**PS 39:5**

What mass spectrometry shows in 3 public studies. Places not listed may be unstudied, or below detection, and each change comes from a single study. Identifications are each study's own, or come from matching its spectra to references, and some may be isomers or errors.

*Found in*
skeletal muscle (Danio rerio)  1 study
frontal cortex (Homo sapiens)  1 study
liver (Mus musculus)  1 study

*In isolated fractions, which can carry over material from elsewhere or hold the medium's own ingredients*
frontal cortex, extracellular vesicles (Homo sapiens)  1 study